# PRE6, Proteasome core particle subunit alpha 4 in Candida albicans

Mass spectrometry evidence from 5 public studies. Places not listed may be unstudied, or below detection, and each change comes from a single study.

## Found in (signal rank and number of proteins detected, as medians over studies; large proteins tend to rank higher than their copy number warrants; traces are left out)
cultured cells: #460 of 3600 (3 studies, 210 to 600)
bone marrow-derived macrophages (Mus musculus with Candida albicans): #2300 of 9300 (1 study)

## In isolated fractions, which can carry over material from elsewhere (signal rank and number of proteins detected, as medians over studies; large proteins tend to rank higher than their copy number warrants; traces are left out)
biofilm, extracellular vesicles: #96 of 400 (1 study)